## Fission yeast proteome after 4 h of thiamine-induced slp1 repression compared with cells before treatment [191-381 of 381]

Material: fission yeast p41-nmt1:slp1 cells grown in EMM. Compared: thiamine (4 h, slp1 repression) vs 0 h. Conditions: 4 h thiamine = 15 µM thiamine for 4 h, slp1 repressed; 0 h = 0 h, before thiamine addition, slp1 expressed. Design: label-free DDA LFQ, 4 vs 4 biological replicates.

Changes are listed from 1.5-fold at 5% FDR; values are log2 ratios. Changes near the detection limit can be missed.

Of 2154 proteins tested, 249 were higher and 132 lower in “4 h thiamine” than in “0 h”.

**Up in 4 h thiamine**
- SPCC736.07c (Uncharacterized protein C736.07c) [O74953]  +0.9, 4/4 agree, q=0.0002
- pin1 (Peptidyl-prolyl cis-trans isomerase pin1) [O74448]  +0.9, 4/4 agree, q=5e-06
- ubp16 (Probable ubiquitin carboxyl-terminal hydrolase 16) [O74442]  +0.9, 4/4 agree, q=2e-05
- SPBC1604.12 (Uncharacterized protein C1604.12) [O94378]  +0.9, 4/4 agree, q=6e-05
- tcg1 (Single-stranded TG1-3 DNA-binding protein) [Q9HEQ9]  +0.9, 4/4 agree, q=3e-06
- rad31 (DNA damage tolerance protein rad31) [P79064]  +0.9, 4/4 agree, q=0.0001
- ubc8 (Ubiquitin-conjugating enzyme E2 8) [Q9P7R4]  +0.9, 4/4 agree, q=1e-05
- SPCC330.03c (Uncharacterized heme-binding protein C330.03c) [O74875]  +0.9, 4/4 agree, q=0.0003
- SPCC794.10 (Probable UTP--glucose-1-phosphate uridylyltransferase) [O59819]  +0.9, 3/3 agree, q=0.0001
- slt1 (Protein slt1) [O13791]  +0.9, 4/4 agree, q=1e-06
- SPCC736.13 (Uncharacterized oxidoreductase C736.13) [O74959]  +0.9, 4/4 agree, q=2e-05
- SPAC644.13c (Protein YIP4) [Q9P6P8]  +0.9, 4/4 agree, q=2e-05
- rga8 (Rho-GTPase-activating protein 8) [Q09697]  +0.9, 4/4 agree, q=9e-07
- rgf1 (Rho1 guanine nucleotide exchange factor 1) [Q9Y7U6]  +0.9, 2/2 agree, q=0.0003
- did4 (ESCRT-III complex subunit did4) [O14177]  +0.9, 4/4 agree, q=0.0001
- SPAC2E1P5.03 (Uncharacterized J domain-containing protein C2E1P5.03) [Q9P7C1]  +0.9, 4/4 agree, q=9e-06
- rhb1 (GTP-binding protein rhb1) [O94363]  +0.9, 4/4 agree, q=9e-05
- SPBC2D10.04 (Putative arrestin-related trafficking adapter C2D10.04) [O74798]  +0.9, 4/4 agree, q=0.0008
- SPBC25B2.10 (Universal stress protein A family protein C25B2.10) [O74782]  +0.9, 4/4 agree, q=8e-06
- get4 (Golgi to ER traffic protein 4) [O74432]  +0.8, 4/4 agree, q=0.0002
- gsk31 (Protein kinase gsk31) [Q9URT9]  +0.8, 4/4 agree, q=1e-05
- SPAC8C9.04 (Meiotically up-regulated protein C8C9.04) [O14273]  +0.8, 4/4 agree, q=6e-06
- SPAC3A11.11c (Uncharacterized oxidoreductase C3A11.11c) [O14125]  +0.8, 4/4 agree, q=4e-07
- SPBC31F10.16 (Uncharacterized protein C31F10.16) [P87317]  +0.8, 4/4 agree, q=2e-06
- SPCC1393.09c (RWD domain-containing protein C1393.09c) [O94721]  +0.8, 4/4 agree, q=8e-06
- ayr1 (NADPH-dependent 1-acyldihydroxyacetone phosphate reductase) [Q09851]  +0.8, 4/4 agree, q=0.0002
- hsp16 (Heat shock protein 16) [O14368]  +0.8, 4/4 agree, q=0.0002
- scs22 (Vesicle-associated membrane protein-associated protein scs22) [Q10484]  +0.8, 4/4 agree, q=1e-06
- SPAC644.09 (Pyridoxal phosphate homeostasis protein) [Q9P6Q1]  +0.8, 4/4 agree, q=0.0002
- cdc42 (Cell division control protein 42 homolog) [Q01112]  +0.8, 4/4 agree, q=4e-05
- SPAC15A10.07 (Uncharacterized protein C15A10.07) [O13727]  +0.8, 4/4 agree, q=6e-05
- cdc123 (Translation initiation factor eIF2 assembly protein) [Q9P7N5]  +0.8, 4/4 agree, q=0.001
- SPAC17C9.06 (SAM50-like protein SPAC17C9.06) [Q10478]  +0.8, 4/4 agree, q=5e-06
- SPCC1322.09 (Maintenance of telomere capping protein 1) [O94548]  +0.8, 4/4 agree, q=3e-06
- apm3 (AP-3 complex subunit mu) [O94669]  +0.8, 4/4 agree, q=1e-05
- SPBC13E7.07 (Uncharacterized protein C13E7.07) [Q9P6R3]  +0.8, 4/4 agree, q=0.005
- SPBC17D11.08 (Uncharacterized WD repeat-containing protein C17D11.08) [O74763]  +0.8, 4/4 agree, q=8e-06
- SPAP8A3.06 (Splicing factor U2AF 23 kDa subunit) [Q09176]  +0.8, 3/3 agree, q=0.0007
- SPAC167.05 (Uncharacterized protein C167.05) [P87132]  +0.8, 4/4 agree, q=7e-06
- SPAC22H10.08 (UPF0652 protein C22H10.08) [Q10301]  +0.8, 4/4 agree, q=7e-06
- SPAC3A11.10c (Uncharacterized dipeptidase C3A11.10c) [O14124]  +0.8, 4/4 agree, q=1e-05
- prp17 (Pre-mRNA-processing factor 17) [O43071]  +0.8, 4/4 agree, q=0.0003
- nhp6 (Non-histone chromosomal protein 6) [P87057]  +0.8, 4/4 agree, q=0.0003
- crd1 (Cardiolipin synthase (CMP-forming) / mitochondrial hydrolase fusion protein) [O13899]  +0.8, 4/4 agree, q=6e-06
- top1 (DNA topoisomerase 1) [P07799]  +0.8, 4/4 agree, q=3e-06
- mug31 (Meiotically up-regulated gene 31 protein) [Q9US56]  +0.8, 4/4 agree, q=9e-06
- cta1 (Catalase) [P55306]  +0.8, 4/4 agree, q=6e-06
- ubp2 (Probable ubiquitin carboxyl-terminal hydrolase 2) [Q9P3U0]  +0.8, 4/4 agree, q=4e-06
- tyw1 (S-adenosyl-L-methionine-dependent tRNA 4-demethylwyosine synthase) [O59761]  +0.8, 4/4 agree, q=3e-05
- lcb1 (Serine palmitoyltransferase 1) [O59682]  +0.8, 4/4 agree, q=3e-06
- rga7 (Probable Rho-GTPase-activating protein 7) [O94466]  +0.8, 4/4 agree, q=4e-06
- SPCC965.06 (Putative voltage-gated potassium channel subunit beta) [O59826]  +0.7, 4/4 agree, q=1e-06
- SPAC607.06c (Putative zinc metalloproteinase C607.06c) [Q9US12]  +0.7, 4/4 agree, q=0.0004
- trs31 (Transport protein particle subunit trs31) [Q9P7N9]  +0.7, 4/4 agree, q=0.0003
- SPCC191.01 (Uncharacterized protein C191.01) [O94733]  +0.7, 4/4 agree, q=0.0004
- SPAC24C9.06c (Aconitate hydratase, mitochondrial) [O13966]  +0.7, 4/4 agree, q=5e-06
- rpn6 (Probable 26S proteasome regulatory subunit rpn6) [Q9P7S2]  +0.7, 4/4 agree, q=5e-06
- tps1 (Alpha,alpha-trehalose-phosphate synthase [UDP-forming]) [P40387]  +0.7, 4/4 agree, q=2e-06
- cut3 (Structural maintenance of chromosomes protein 4) [P41004]  +0.7, 4/4 agree, q=0.003
- app1 (Protein app1) [Q9P7E8]  +0.7, 4/4 agree, q=1e-05
- SPBC12C2.11 (Probable glutamine--fructose-6-phosphate aminotransferase [isomerizing]) [Q09740]  +0.7, 4/4 agree, q=5e-06
- SPCC285.14 (Uncharacterized protein CC285.14) [O74501]  +0.7, 4/4 agree, q=0.0001
- rpn2 (26S proteasome regulatory subunit rpn2) [O74762]  +0.7, 4/4 agree, q=3e-06
- vps35 (Vacuolar protein sorting-associated protein 35) [O74552]  +0.7, 4/4 agree, q=1e-05
- ppk15 (Serine/threonine-protein kinase ppk15) [Q9P6P3]  +0.7, 4/4 agree, q=0.0002
- ain1 (Alpha-actinin-like protein 1) [O13728]  +0.7, 4/4 agree, q=3e-05
- ero12 (ERO1-like protein 2) [Q9Y7P1]  +0.7, 4/4 agree, q=1e-05
- kgd1 (2-oxoglutarate dehydrogenase, mitochondrial) [O74378]  +0.7, 4/4 agree, q=2e-06
- alp11 (Cell polarity protein alp11) [Q10235]  +0.7, 4/4 agree, q=7e-06
- SPBC19F8.05 (Small ribosomal subunit protein mS26) [O60169]  +0.7, 4/4 agree, q=0.0002
- dbp2 (ATP-dependent RNA helicase dbp2) [P24782]  +0.7, 4/4 agree, q=1e-05
- SPBC14F5.13c (Alkaline phosphatase) [O60109]  +0.7, 4/4 agree, q=0.0002
- rqc1 (Ribosome quality control complex subunit 1) [O13796]  +0.7, 4/4 agree, q=7e-06
- SPAC19G12.09 (NAD/NADP-dependent indole-3-acetaldehyde reductase) [O13848]  +0.7, 4/4 agree, q=1e-05
- jac1 (J-type co-chaperone jac1, mitochondrial) [Q9UTL6]  +0.7, 4/4 agree, q=0.0001
- SPAC1F7.09c (Probable allantoicase) [Q09913]  +0.7, 4/4 agree, q=0.0002
- vps1 (Vacuolar protein sorting-associated protein 1) [Q9URZ5]  +0.7, 4/4 agree, q=1e-06
- ase1 (Anaphase spindle elongation protein 1) [Q9HDY1]  +0.7, 4/4 agree, q=9e-06
- tfg1 (Transcription initiation factor IIF subunit alpha) [O94416]  +0.7, 4/4 agree, q=0.0008
- SPBC3E7.11c (Uncharacterized J domain-containing protein C3E7.11c) [O59731]  +0.7, 4/4 agree, q=7e-06
- mug157 (Meiotically up-regulated gene 157 protein) [Q10449]  +0.7, 4/4 agree, q=4e-05
- dak1 (Dihydroxyacetone kinase 1) [O13902]  +0.7, 4/4 agree, q=8e-06
- clc1 (Clathrin light chain) [Q9USP6]  +0.7, 4/4 agree, q=3e-06
- swi1 (Mating-type switching protein swi1) [Q9UUM2]  +0.7, 4/4 agree, q=2e-05
- SPBC725.10 (Translocator protein homolog) [O94327]  +0.7, 4/4 agree, q=0.0002
- SPBC36B7.08c (Putative nucleosome assembly protein C36B7.08c) [Q9HGN2]  +0.7, 4/4 agree, q=6e-06
- cdr2 (Mitosis inducer protein kinase cdr2) [P87050]  +0.7, 2/2 agree, q=0.005
- dap1 (Cytochrome P450 regulator dap1) [O13995]  +0.7, 4/4 agree, q=9e-05
- mef1 (Elongation factor G, mitochondrial) [Q9USZ1]  +0.7, 4/4 agree, q=6e-06
- rsa4 (Ribosome assembly protein 4) [O74855]  +0.7, 4/4 agree, q=6e-06
- stm1 (Vacuolar arginine/histidine antiporter stm1) [Q10482]  +0.7, 4/4 agree, q=0.002
- MDH1 (Malate dehydrogenase, mitochondrial) [Q9Y7R8]  +0.7, 4/4 agree, q=2e-06
- SPBC2F12.05c (Oxysterol-binding protein homolog C2F12.05c) [O14340]  +0.7, 4/4 agree, q=7e-06
- rna1 (Ran GTPase-activating protein 1) [P41391]  +0.7, 4/4 agree, q=2e-06
- ncs1 (Calcium-binding protein NCS-1) [Q09711]  +0.7, 4/4 agree, q=4e-05
- SPAC144.16 (MIP18 family protein C144.16) [Q9UTL0]  +0.7, 2/2 agree, q=0.01
- snd1 (Staphylococcal nuclease domain-containing protein 1) [Q9Y7U7]  +0.7, 4/4 agree, q=2e-06
- SPAC6F12.06 (Rho GDP-dissociation inhibitor) [O14224]  +0.7, 4/4 agree, q=0.0002
- hsf1 (Heat shock factor protein) [Q02953]  +0.7, 4/4 agree, q=0.02
- str3 (Cystathionine beta-lyase) [O94350]  +0.7, 4/4 agree, q=6e-06
- SPAC30C2.08 (CUB1 family protein C30C2.08) [Q9P6K3]  +0.7, 4/4 agree, q=2e-06
- gst3 (Glutathione S-transferase 3) [Q9P6M1]  +0.6, 4/4 agree, q=0.002
- prp5 (Pre-mRNA-splicing factor prp5) [O13615]  +0.6, 4/4 agree, q=0.0004
- SPCC1450.15 (PIGF/3-ketodihydrosphingosine reductase fusion protein) [Q9Y7P2]  +0.6, 4/4 agree, q=1e-05
- sim3 (NASP-related protein sim3) [Q9USQ4]  +0.6, 4/4 agree, q=1e-05
- spt16 (FACT complex subunit spt16) [O94267]  +0.6, 4/4 agree, q=2e-06
- rna14 (mRNA 3'-end-processing protein rna14) [O14233]  +0.6, 4/4 agree, q=3e-05
- sec17 (Probable vesicular-fusion protein sec17 homolog) [Q9P4X4]  +0.6, 4/4 agree, q=5e-06
- SPBC119.15 (GPN-loop GTPase 1) [O42906]  +0.6, 4/4 agree, q=0.0004
- rpt1 (26S proteasome regulatory subunit 7 homolog) [O42931]  +0.6, 4/4 agree, q=1e-05
- ins1 (INSIG family protein) [Q9Y7R5]  +0.6, 2/2 agree, q=0.02
- sar1 (Small COPII coat GTPase sar1) [Q01475]  +0.6, 4/4 agree, q=3e-06
- rec14 (Meiotic recombination protein rec14) [Q09150]  +0.6, 4/4 agree, q=0.004
- SPBC23E6.01c (Uncharacterized RNA-binding protein C23E6.01c) [O60176]  +0.6, 4/4 agree, q=0.0002
- SPAC31A2.04c (Probable proteasome subunit beta type-4) [Q09720]  +0.6, 4/4 agree, q=7e-06
- ntp1 (Cytosolic neutral trehalase) [O42893]  +0.6, 4/4 agree, q=3e-05
- cdc48 (Cell division cycle protein 48) [Q9P3A7]  +0.6, 4/4 agree, q=3e-06
- atp11 (Protein atp11, mitochondrial) [P87127]  +0.6, 4/4 agree, q=0.0005
- pmc1 (Calcium-transporting ATPase 2) [Q9HDW7]  +0.6, 4/4 agree, q=4e-05
- SPCC737.06c (Putative glutamate--cysteine ligase regulatory subunit) [O94246]  +0.6, 4/4 agree, q=6e-06
- ypt2 (GTP-binding protein ypt2) [P17609]  +0.6, 4/4 agree, q=1e-06
- SPBC365.11 (GRIP and coiled-coil domain-containing protein C365.11) [Q9Y7X7]  +0.6, 4/4 agree, q=0.0001
- mss116 (ATP-dependent RNA helicase mss116, mitochondrial) [O13622]  +0.6, 4/4 agree, q=6e-06
- rpn9 (Probable 26S proteasome regulatory subunit rpn9) [Q9US13]  +0.6, 4/4 agree, q=2e-06
- idh1 (Isocitrate dehydrogenase [NAD] subunit 1, mitochondrial) [O13696]  +0.6, 4/4 agree, q=2e-06
- SPBC365.01 (CRAL-TRIO domain-containing protein C365.01) [Q9UUC2]  +0.6, 4/4 agree, q=6e-06
- aif1 (Apoptosis-inducing factor 1) [Q10499]  +0.6, 4/4 agree, q=5e-06
- wsp1 (Actin-binding protein wsp1) [O36027]  +0.6, 4/4 agree, q=7e-05
- mot1 (TATA-binding protein-associated factor mot1) [O43065]  +0.6, 4/4 agree, q=3e-05
- SPBC428.14 (Uncharacterized acyltransferase C428.14) [O94361]  +0.6, 4/4 agree, q=6e-06
- chc1 (Probable clathrin heavy chain) [Q10161]  +0.6, 4/4 agree, q=1e-06
- def1 (RNA polymerase II degradation factor 1) [O43024]  +0.6, 4/4 agree, q=0.0001
- mug87 (Meiotically up-regulated gene 87 protein) [O94418]  +0.6, 4/4 agree, q=1e-05
- cap1 (Adenylyl cyclase-associated protein) [P36621]  +0.6, 4/4 agree, q=7e-06
- vps26 (Vacuolar protein sorting-associated protein 26) [Q10243]  +0.6, 4/4 agree, q=4e-05
- pan6 (Pantoate--beta-alanine ligase) [Q09673]  +0.6, 4/4 agree, q=2e-05
- gto2 (Glutathione S-transferase omega-like 2) [O94524]  +0.6, 4/4 agree, q=0.0005
- rpn3 (Probable 26S proteasome regulatory subunit rpn3) [O42897]  +0.6, 4/4 agree, q=0.0002
- pbn1 (Protein pbn1) [O94472]  +0.6, 4/4 agree, q=0.0008
- glo2 (Probable hydroxyacylglutathione hydrolase glo2) [Q9UT36]  +0.6, 4/4 agree, q=1e-05
- ape1 (Aminopeptidase 1) [Q9USX1]  +0.6, 4/4 agree, q=2e-06
- ape4 (Aspartyl aminopeptidase 1) [O36014]  +0.6, 4/4 agree, q=1e-05
- SPAC13C5.05c (Phosphoacetylglucosamine mutase 1) [Q09687]  +0.6, 4/4 agree, q=5e-05
- SPBC337.03 (UPF0400 protein C337.03) [O74814]  +0.6, 4/4 agree, q=3e-05
- ste13 (Putative ATP-dependent RNA helicase ste13) [Q09181]  +0.6, 4/4 agree, q=6e-06
- taf12 (SAGA complex/transcription factor TFIID complex subunit Taf12) [O13722]  +0.6, 4/4 agree, q=8e-05
- SPBC18E5.07 (Uncharacterized serine-rich protein C18E5.07) [O94497]  +0.6, 4/4 agree, q=8e-06
- etr1 (Enoyl-[acyl-carrier-protein] reductase, mitochondrial) [Q10488]  +0.6, 4/4 agree, q=0.02
- SPCC1620.12c (Putative GTPase-activating protein C1620.12c) [O94419]  +0.6, 4/4 agree, q=0.004
- SPCC24B10.10c (Uncharacterized AAA domain-containing protein C24B10.10c) [Q9P7J5]  +0.6, 4/4 agree, q=0.0004
- pob1 (Protein pob1) [O74653]  +0.6, 4/4 agree, q=8e-05
- txl1 (Thioredoxin-like protein 1) [Q9USR1]  +0.6, 4/4 agree, q=4e-06
- SPAC3F10.08c (Uncharacterized protein C3F10.08c) [Q10183]  +0.6, 4/4 agree, q=0.003
- cao1 (Copper amine oxidase 1) [Q9P7F2]  +0.6, 4/4 agree, q=1e-05

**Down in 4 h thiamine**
- bio2 (Biotin synthase) [O59778]  -0.7, 4/4 agree, q=5e-05
- SPAC1F7.11c (Uncharacterized transcriptional regulatory protein C1F7.11c) [Q09922]  -0.7, 4/4 agree, q=0.0007
- rpb11 (DNA-directed RNA polymerase II subunit RPB11) [P87123]  -0.7, 4/4 agree, q=3e-05
- ptc2 (Protein phosphatase 2C homolog 2) [Q09172]  -0.7, 4/4 agree, q=0.0006
- erg8 (Phosphomevalonate kinase) [Q9UT88]  -0.7, 3/3 agree, q=0.03
- sap49 (Spliceosome-associated protein 49) [O14102]  -0.7, 3/3 agree, q=0.009
- pvg1 (Pyruvyl transferase 1) [Q9UT27]  -0.7, 4/4 agree, q=9e-06
- hem3 (Porphobilinogen deaminase) [Q09899]  -0.7, 4/4 agree, q=2e-05
- prp10 (U2 snRNP component prp10) [Q10178]  -0.7, 3/3 agree, q=9e-05
- ubp14 (Ubiquitin carboxyl-terminal hydrolase 14) [Q11119]  -0.7, 4/4 agree, q=3e-06
- ubc13 (Ubiquitin-conjugating enzyme E2 13) [O13685]  -0.7, 4/4 agree, q=0.0002
- nup61 (Nucleoporin nup61) [Q9USL4]  -0.7, 4/4 agree, q=2e-05
- mxr1 (Probable peptide methionine sulfoxide reductase) [Q09859]  -0.7, 4/4 agree, q=0.0001
- spo14 (Membrane glycoprotein spo14) [Q10659]  -0.7, 4/4 agree, q=2e-05
- fip1 (Plasma membrane iron permease) [Q09919]  -0.6, 4/4 agree, q=0.0007
- fio1 (Iron transport multicopper oxidase fio1) [Q09920]  -0.6, 4/4 agree, q=0.0002
- grn1 (GTPase grn1) [O74791]  -0.6, 4/4 agree, q=1e-05
- met17 (Homocysteine synthase) [O13326]  -0.6, 4/4 agree, q=1e-05
- rrb1 (Ribosome assembly protein rrb1) [Q9P783]  -0.6, 4/4 agree, q=2e-05
- tim8 (Mitochondrial import inner membrane translocase subunit tim8) [Q09783]  -0.6, 4/4 agree, q=0.0004
- rps1902 (Small ribosomal subunit protein eS19B) [P79016]  -0.6, 4/4 agree, q=0.001
- cut11 (Nuclear envelope protein ndc1) [O13961]  -0.6, 3/3 agree, q=0.003
- suc1 (Cyclin-dependent kinases regulatory subunit) [P08463]  -0.6, 4/4 agree, q=0.001
- mrp4 (Small ribosomal subunit protein uS2m) [O13970]  -0.6, 4/4 agree, q=0.0002
- ccc2 (Copper-transporting ATPase ccc2) [O59666]  -0.6, 4/4 agree, q=0.0001
- dis3 (Exosome complex exonuclease dis3) [P37202]  -0.6, 4/4 agree, q=2e-05
- SPCC1223.14 (Chorismate synthase) [O74413]  -0.6, 4/4 agree, q=8e-05
- fes1 (Hsp70 nucleotide exchange factor fes1) [O43030]  -0.6, 4/4 agree, q=3e-05
- grx1 (Glutaredoxin-1) [O36032]  -0.6, 4/4 agree, q=0.0006
- tom7 (Mitochondrial import receptor subunit tom7) [O42999]  -0.6, 3/3 agree, q=0.01
- hom2 (Aspartate-semialdehyde dehydrogenase) [P78780]  -0.6, 4/4 agree, q=0.0003
- SPAC23D3.12 (Putative inorganic phosphate transporter C23D3.12) [Q09852]  -0.6, 4/4 agree, q=0.0001
- uba4 (Adenylyltransferase and sulfurtransferase uba4) [Q09810]  -0.6, 3/3 agree, q=0.0005
- rpp102 (Large ribosomal subunit protein P1B) [P17477]  -0.6, 4/4 agree, q=0.0006
- met9 (Methylenetetrahydrofolate reductase 1) [Q10258]  -0.6, 4/4 agree, q=6e-06
- nudc (Nuclear movement protein nudc) [O60166]  -0.6, 4/4 agree, q=0.0002
- SPAC926.08c (Ribosome production factor 2 homolog) [Q9UUG1]  -0.6, 4/4 agree, q=9e-06